Title: SPCC622.14 – Uncharacterized protein C622.14, Schizosaccharomyces pombe [O94601]

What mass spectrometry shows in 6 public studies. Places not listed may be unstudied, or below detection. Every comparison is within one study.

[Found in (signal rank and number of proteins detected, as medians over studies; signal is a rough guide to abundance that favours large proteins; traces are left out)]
- cultured cells; no. 1000 of 2400 (4 studies, 570 to 1300)

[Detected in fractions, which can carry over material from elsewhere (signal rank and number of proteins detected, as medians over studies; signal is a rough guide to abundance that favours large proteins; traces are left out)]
- cultured cells, culture medium; no. 720 of 2800 (1 study)

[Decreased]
- fission yeast p41-nmt1:slp1 cells grown in EMM; thiamine (6 h, slp1 repression) vs 0 h: 1.6x (n=4)
- Schizosaccharomyces pombe whole-cell lysates; phosphate-free medium for 8 h vs before starvation: 1.7x
- Schizosaccharomyces pombe whole-cell lysates; phosphate-free medium for 12 h vs before starvation: 2.1x
- Schizosaccharomyces pombe whole-cell lysates; phosphate-free medium for 24 h vs before starvation: 3.4x
- culture medium of Schizosaccharomyces pombe cells grown in defined synthetic medium for 12 h; phosphate starvation for 12 h vs phosphate-replete medium: 2.1x (n=3)